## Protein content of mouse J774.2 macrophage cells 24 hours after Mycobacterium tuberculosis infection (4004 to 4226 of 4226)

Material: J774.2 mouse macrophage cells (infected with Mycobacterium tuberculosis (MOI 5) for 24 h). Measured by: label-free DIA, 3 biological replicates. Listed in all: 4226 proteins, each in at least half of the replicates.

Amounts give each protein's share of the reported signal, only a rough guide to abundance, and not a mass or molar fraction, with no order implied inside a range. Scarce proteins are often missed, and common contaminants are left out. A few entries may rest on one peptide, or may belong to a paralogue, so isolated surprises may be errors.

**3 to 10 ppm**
ATP-binding cassette sub-family B member 10, mitochondrial (Abcb10) [Q9JI39]; ATP-binding cassette sub-family G member 1 (Abcg1) [Q64343]; Acyl-CoA dehydrogenase family member 10 (Acad10) [Q8K370]; Adhesion G protein-coupled receptor L2 (Adgrl2) [Q8JZZ7]; RAC-beta serine/threonine-protein kinase (Akt2) [Q60823]; Protein angel homolog 2 (Angel2) [Q8K1C0]; AP-5 complex subunit beta-1 (Ap5b1) [Q3TAP4]; MICOS complex subunit Mic26 (Apoo) [Q9DCZ4]; Armadillo repeat-containing X-linked protein 3 (Armcx3) [Q8BHS6]; Damage-control phosphatase ARMT1 (Armt1) [A6H630]; Serine/threonine-protein kinase ATR (Atr) [Q9JKK8]; Beclin-1 (Becn1) [O88597]; Bromodomain-containing protein 3 (Brd3) [Q8K2F0]; Caspase-2 (Casp2) [P29594]; Cyclin-A2 (Ccna2) [P51943].
Cyclin-K (Ccnk) [O88874]; Cyclin-Y (Ccny) [Q8BGU5]; CD151 antigen (Cd151) [O35566]; Borealin (Cdca8) [Q8BHX3]; Cyclin-dependent kinase 7 (Cdk7) [Q03147]; Ceramide transfer protein (Cert1) [Q9EQG9]; Centrin-3 (Cetn3) [O35648]; Chromosome transmission fidelity protein 18 homolog (Chtf18) [Q8BIW9]; CCR4-NOT transcription complex subunit 11 (Cnot11) [Q9CWN7]; Ubiquinone biosynthesis protein COQ9, mitochondrial (Coq9) [Q8K1Z0]; Carboxypeptidase Q (Cpq) [Q9WVJ3]; Pre-mRNA-splicing factor CWC22 homolog (Cwc22) [Q8C5N3]; C-X-C chemokine receptor type 4 (Cxcr4) [P70658]; CXXC-type zinc finger protein 1 (Cxxc1) [Q9CWW7]; Disabled homolog 2-interacting protein (Dab2ip) [Q3UHC7].
ATP-dependent RNA helicase DDX51 (Ddx51) [Q6P9R1]; Polyprenol dehydrogenase (Dhrsx) [Q8VBZ0]; Kinetochore-associated protein DSN1 homolog (Dsn1) [Q9CYC5]; Protein ecdysoneless homolog (Ecd) [Q9CS74]; Elongator complex protein 6 (Elp6) [Q8BK75]; Ectonucleoside triphosphate diphosphohydrolase 5 (Entpd5) [Q9WUZ9]; Fanconi anemia group D2 protein homolog (Fancd2) [Q80V62]; FAST kinase domain-containing protein 2, mitochondrial (Fastkd2) [Q922E6]; FAD synthase (Flad1) [Q8R123]; Tissue alpha-L-fucosidase (Fuca1) [Q99LJ1]; Lysosomal alpha-glucosidase (Gaa) [P70699]; Guanylate-binding protein 2 (Gbp2) [Q9Z0E6]; Gamma-glutamylaminecyclotransferase (Ggact) [Q923B0]; Glucose-induced degradation protein 4 homolog (Gid4) [Q9CPY6]; Guanine nucleotide-binding protein-like 3-like protein (Gnl3l) [Q6PGG6].
GPALPP motifs-containing protein 1 (Gpalpp1) [Q69ZC8]; Glutathione S-transferase C-terminal domain-containing protein (Gstcd) [Q5RL51]; HAUS augmin-like complex subunit 7 (Haus7) [Q8BKT8]; HEAT repeat-containing protein 6 (Heatr6) [Q6P1G0]; Homocysteine-responsive endoplasmic reticulum-resident ubiquitin-like domain member 1 protein (Herpud1) [Q9JJK5]; Inhibitor of Bruton tyrosine kinase (Ibtk) [Q6ZPR6]; Zinc finger protein Pegasus (Ikzf5) [Q8BU00]; Integrator complex subunit 2 (Ints2) [Q80UK8]; Transcription factor JunD (Jund) [P15066]; Kinesin-like protein KIF22 (Kif22) [Q3V300]; Kelch-like protein 22 (Klhl22) [Q99JN2]; Lysine-rich nucleolar protein 1 (Knop1) [Q9Z2Q2]; Purine nucleoside phosphorylase LACC1 (Lacc1) [Q8BZT9]; Leucine-rich repeat-containing protein 41 (Lrrc41) [Q8K1C9]; Mitochondrial assembly of ribosomal large subunit protein 1 (Malsu1) [Q9CWV0].
Mediator of DNA damage checkpoint protein 1 (Mdc1) [Q5PSV9]; Mediator of RNA polymerase II transcription subunit 11 (Med11) [Q9D8C6]; Mediator of RNA polymerase II transcription subunit 24 (Med24) [Q99K74]; Calcium uptake protein 1, mitochondrial (Micu1) [Q8VCX5]; Calcium uptake protein 2, mitochondrial (Micu2) [Q8CD10]; DNA mismatch repair protein Mlh1 (Mlh1) [Q9JK91]; Macrophage metalloelastase (Mmp12) [P34960]; CDK-activating kinase assembly factor MAT1 (Mnat1) [P51949]; Protein MON2 homolog (Mon2) [Q80TL7]; Mitochondrial pyruvate carrier 1 (Mpc1) [P63030]; Phosphatidylinositol-3,5-bisphosphate 3-phosphatase MTMR14 (Mtmr14) [Q8VEL2]; NADH-ubiquinone oxidoreductase chain 4 (Mtnd4) [P03911]; Serine/threonine-protein kinase mTOR (Mtor) [Q9JLN9]; Methionine synthase (Mtr) [A6H5Y3]; Nuclear receptor corepressor 1 (Ncor1) [Q60974].
Nuclear distribution protein nudE homolog 1 (Nde1/Ndel1) [Q9CZA6]; Protein NEDD1 (Nedd1) [P33215]; Nuclear factor of activated T-cells 5 (Nfat5) [Q9WV30]; Nuclear receptor 2C2-associated protein (Nr2c2ap) [Q3TV70]; Glucocorticoid receptor (Nr3c1) [P06537]; Non-structural maintenance of chromosomes element 1 homolog (Nsmce1) [Q9D720]; Non-structural maintenance of chromosomes element 3 homolog (Nsmce3) [Q9CPR8]; 28S rRNA (cytosine-C(5))-methyltransferase (Nsun5) [Q8K4F6]; Acyl-coenzyme A diphosphatase NUDT19 (Nudt19) [P11930]; Kinetochore protein Nuf2 (Nuf2) [Q99P69]; Oxysterol-binding protein-related protein 3 (Osbpl3) [Q9DBS9]; cGMP-dependent 3',5'-cyclic phosphodiesterase (Pde2a) [Q922S4]; Peroxisomal biogenesis factor 39 (Pex39) [Q9D727]; Phosphatidylinositol 4-kinase alpha (Pi4ka) [E9Q3L2]; PIN2/TERF1-interacting telomerase inhibitor 1 (Pinx1) [Q9CZX5].
Patatin-like phospholipase domain-containing protein 6 (Pnpla6) [Q3TRM4]; Pogo transposable element with ZNF domain (Pogz) [Q8BZH4]; DNA-directed RNA polymerase III subunit RPC3 (Polr3c) [Q9D483]; Inositol hexakisphosphate and diphosphoinositol-pentakisphosphate kinase 2 (Ppip5k2) [Q6ZQB6]; Serine/threonine-protein phosphatase 2A 56 kDa regulatory subunit epsilon isoform (Ppp2r5e) [Q61151]; Receptor-type tyrosine-protein phosphatase O (Ptpro) [E9Q612]; UPF0489 protein C5orf22 homolog (Q8BGC1); Uncharacterized protein C1orf21 homolog (Q8K207); Rab9 effector protein with kelch motifs (Rabepk) [Q8VCH5]; E3 ubiquitin-protein ligase RBBP6 (Rbbp6) [P97868]; Retinoblastoma-like protein 1 (Rbl1) [Q64701]; RNA-binding protein 45 (Rbm45) [Q8BHN5]; RalBP1-associated Eps domain-containing protein 1 (Reps1) [O54916]; RILP-like protein 2 (Rilpl2) [Q99LE1]; Ras and Rab interactor 3 (Rin3) [P59729].
2-5A-dependent ribonuclease (Rnasel) [Q05921]; Ribonuclease T2-A (Rnaset2a/Rnaset2b) [C0HKG5]; E3 ubiquitin-protein ligase RNF181 (Rnf181) [Q9CY62]; RNA-binding region-containing protein 3 (Rnpc3) [Q3UZ01]; S-adenosylmethionine sensor upstream of mTORC1 (Samtor) [Q8BXK4]; Sec1 family domain-containing protein 2 (Scfd2) [Q8BTY8]; SAGA-associated factor 29 (Sgf29) [Q9DA08]; Pre-mRNA-splicing factor SLU7 (Slu7) [Q8BHJ9]; Mothers against decapentaplegic homolog 4 (Smad4) [P97471]; Synaptosomal-associated protein 47 (Snap47) [Q8R570]; Transcription factor Sp3 (Sp3) [O70494]; 28S rRNA (uridine-N(3))-methyltransferase (Spout1) [Q3UHX9]; Protein SSXT (Ss18) [Q62280]; Stromal interaction molecule 1 (Stim1) [P70302]; CST complex subunit STN1 (Stn1) [Q8K2X3].
Surfeit locus protein 1 (Surf1) [P09925]; Nesprin-3 (Syne3) [Q4FZC9]; Transforming acidic coiled-coil-containing protein 3 (Tacc3) [Q9JJ11]; Transcriptional adapter 1 (Tada1) [Q99LM9]; Transcription initiation factor TFIID subunit 6 (Taf6) [Q62311]; TBC1 domain family member 24 (Tbc1d24) [Q3UUG6]; TBC domain-containing protein kinase-like protein (Tbck) [Q8BM85]; Dimethyladenosine transferase 1, mitochondrial (Tfb1m) [Q8JZM0]; Transcription factor EB (Tfeb) [Q9R210]; TOM1-like protein 2 (Tom1l2) [Q5SRX1]; TP53-binding protein 1 (Tp53bp1) [P70399]; TELO2-interacting protein 1 homolog (Tti1) [Q91V83]; UDP-glucuronic acid decarboxylase 1 (Uxs1) [Q91XL3]; Vacuolar protein sorting-associated protein 37A (Vps37a) [Q8CHS8]; Xaa-Pro aminopeptidase 3 (Xpnpep3) [B7ZMP1].
YEATS domain-containing protein 4 (Yeats4) [Q9CR11]; Zinc finger CCCH domain-containing protein 14 (Zc3h14) [Q8BJ05]; AN1-type zinc finger protein 6 (Zfand6) [Q9DCH6]; E3 ubiquitin-protein ligase ZNF598 (Znf598) [Q80YR4].

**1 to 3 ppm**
L-aminoadipate-semialdehyde dehydrogenase-phosphopantetheinyl transferase (Aasdhppt) [Q9CQF6]; Adenylate cyclase type 7 (Adcy7) [P51829]; Axin interactor, dorsalization-associated protein (Aida) [Q8C4Q6]; Anaphase-promoting complex subunit 5 (Anapc5) [Q8BTZ4]; Amyloid protein-binding protein 2 (Appbp2) [Q9DAX9]; Rho GTPase-activating protein 18 (Arhgap18) [Q8K0Q5]; ADP-ribosylation factor-like protein 6 (Arl6) [O88848]; Activating signal cointegrator 1 complex subunit 2 (Ascc2) [Q91WR3]; Autophagy-related protein 16-1 (Atg16l1) [Q8C0J2]; Transcription regulator protein BACH1 (Bach1) [P97302].
Peregrin (Brpf1) [B2RRD7]; Cell division cycle protein 20 homolog (Cdc20) [Q9JJ66]; Collectin-12 (Colec12) [Q8K4Q8]; DDB1- and CUL4-associated factor 5 (Dcaf5) [Q80T85]; L-xylulose reductase (Dcxr) [Q91X52]; DENN domain-containing protein 1B (Dennd1b) [Q3U1T9]; Deoxyribonuclease-1-like 1 (Dnase1l1) [Q9D7J6]; Transcription factor E2F3 (E2f3) [O35261]; Eukaryotic elongation factor 2 kinase (Eef2k) [O08796]; Histone-lysine N-methyltransferase EHMT2 (Ehmt2) [Q9Z148].
Separin (Espl1) [P60330]; Fasciculation and elongation protein zeta-2 (Fez2) [Q6TYB5]; Protein farnesyltransferase subunit beta (Fntb) [Q8K2I1]; Polypeptide N-acetylgalactosaminyltransferase 4 (Galnt4) [O08832]; Geminin (Gmnn) [O88513]; Golgi membrane protein 1 (Golm1) [Q91XA2]; G patch domain-containing protein 8 (Gpatch8) [A2A6A1]; G protein pathway suppressor 2 (Gps2) [Q921N8]; Histone H2A type 2-C (H2ac20/Hist2h2aa1) [Q64523]; Histone H2AX (H2ax) [P27661].
Interleukin-1 receptor-associated kinase-like 2 (Irak2) [Q8CFA1]; Lysine-specific demethylase 2A (Kdm2a) [P59997]; Kinesin-like protein KIF14 (Kif14) [L0N7N1]; Kinesin-like protein KIF23 (Kif23) [E9Q5G3]; Kinesin light chain 2 (Klc2) [O88448]; Myc-associated zinc finger protein (Maz) [P56671]; Membrane-bound acylglycerophosphatidylinositol O-acyltransferase MBOAT7 (Mboat7) [Q8CHK3]; Mediator of RNA polymerase II transcription subunit 1 (Med1) [Q925J9]; Mediator of RNA polymerase II transcription subunit 28 (Med28) [Q920D3]; Mitochondrial genome maintenance exonuclease 1 (Mgme1) [Q9CXC3].
Large ribosomal subunit protein mL53 (Mrpl53) [Q9D1H8]; Small ribosomal subunit protein uS11m (Mrps11) [Q9DCA2]; Methionine-R-sulfoxide reductase B2, mitochondrial (Msrb2) [Q78J03]; Condensin-2 complex subunit H2 (Ncaph2) [Q8BSP2]; NCK-interacting protein with SH3 domain (Nckipsd) [Q9ESJ4]; Protein N-terminal asparagine amidohydrolase (Ntan1) [Q64311]; Glucose 1,6-bisphosphate synthase (Pgm2l1) [Q8CAA7]; DNA polymerase epsilon catalytic subunit A (Pole) [Q9WVF7]; Proteasome activator complex subunit 4 (Psme4) [Q5SSW2]; Ras-related protein Rab-20 (Rab20) [P35295].
Regulator of G-protein signaling 19 (Rgs19) [Q9CX84]; Short coiled-coil protein (Scoc) [Q78YZ6]; Serine/threonine-protein kinase Sgk3 (Sgk3) [Q9ERE3]; SNARE-associated protein Snapin (Snapin) [Q9Z266]; Sperm-associated antigen 5 (Spag5) [Q7TME2]; Transcription initiation factor TFIID subunit 5 (Taf5) [Q8C092]; Methylcytosine dioxygenase TET2 (Tet2) [Q4JK59]; Tumor necrosis factor alpha-induced protein 2 (Tnfaip2) [Q61333]; Short transient receptor potential channel 4-associated protein (Trpc4ap) [Q9JLV2]; Dual specificity protein kinase TTK (Ttk) [P35761].
Ubiquitin carboxyl-terminal hydrolase 45 (Usp45) [Q8K387]; Serine/threonine-protein kinase VRK3 (Vrk3) [Q8K3G5]; WD repeat-containing protein 7 (Wdr7) [Q920I9]; Protein yippee-like 5 (Ypel5) [P62700]; YTH domain-containing protein 1 (Ythdc1) [E9Q5K9]; 3'-5' RNA helicase YTHDC2 (Ythdc2) [B2RR83]; Zinc finger X-chromosomal protein (Zfx) [P17012]; Zinc finger protein 280C (Znf280c) [Q6P3Y5].

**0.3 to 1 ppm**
Activating signal cointegrator 1 complex subunit 3 (Ascc3) [E9PZJ8]; Biogenesis of lysosome-related organelles complex 1 subunit 6 (Bloc1s6) [Q9R0C0]; Cell division cycle-associated protein 2 (Cdca2) [Q14B71]; Cell division cycle-associated protein 3 (Cdca3) [Q99M54]; ATP-dependent DNA helicase DDX11 (Ddx11) [Q6AXC6]; DnaJ homolog subfamily B member 6 (Dnajb6/Dnajb7) [O54946]; Emopamil-binding protein-like (Ebpl) [Q9D0P0]; HAUS augmin-like complex subunit 3 (Haus3) [Q8QZX2]; HAUS augmin-like complex subunit 8 (Haus8) [Q99L00]; Mediator of RNA polymerase II transcription subunit 23 (Med23) [Q80YQ2]; PHD finger protein 20-like protein 1 (Phf20l1) [Q8CCJ9]; Patched domain-containing protein 1 (ptchd1) [Q14B62]; U3 small nucleolar RNA-associated protein 14 homolog B (Utp14b) [Q6EJB6].

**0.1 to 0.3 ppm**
Centromere-associated protein E (Cenpe) [Q6RT24]; Acetyl-coenzyme A transporter 1 (Slc33a1) [Q99J27]; Zinc finger and BTB domain-containing protein 7A (Zbtb7a) [O88939].